TG 18:0_20:4_22:6

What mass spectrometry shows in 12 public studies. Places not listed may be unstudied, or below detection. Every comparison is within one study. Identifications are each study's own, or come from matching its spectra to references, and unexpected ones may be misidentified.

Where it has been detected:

liver (Mus musculus) [2 studies]
skeletal muscle (Danio rerio) [1 study]
whole body (Haemonchus contortus) [1 study]
HCT116 spheroids (Homo sapiens) [1 study]
HT-29 spheroids (Homo sapiens) [1 study]
U2OS cells (Homo sapiens) [1 study]
dorsolateral prefrontal cortex (Homo sapiens) [1 study]
brain (Mus musculus) [1 study]
kidney (Mus musculus) [1 study]
small intestine (Mus musculus) [1 study]
liver tumor (Mus musculus) [1 study]
pancreatic tumor cancer cells (Mus musculus) [1 study]
bone marrow-derived macrophages (Mus musculus) [1 study]
blood plasma (Rattus norvegicus) [1 study]
hippocampus (Rattus norvegicus) [1 study]
gastrocnemius muscle (Rattus norvegicus) [1 study]
heart (Rattus norvegicus) [1 study]
kidney (Rattus norvegicus) [1 study]
lung (Rattus norvegicus) [1 study]
liver (Rattus norvegicus) [1 study]

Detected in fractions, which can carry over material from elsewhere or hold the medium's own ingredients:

heart, mitochondria (Mus musculus) [1 study]

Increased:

bone marrow-derived macrophages from mice; LPS plus IFNγ vs untreated: 1.8-fold (n=4)
human HCT 116 colorectal cancer spheroids; cerulenin (IC50, 48 h) vs control: 1.8-fold (n=5)
human U2OS osteosarcoma cells expressing Dmr-PERK; dimerizer (8 h) vs untreated: 2.3-fold (n=3)
human U2OS osteosarcoma cells expressing Dmr-PERK; dimerizer (24 h) vs untreated: 4.1-fold (n=3)

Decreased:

kidney of 8-10 week old male C57BL/6J mice; Fads2 knockout vs wild type: 3.1-fold (n=3)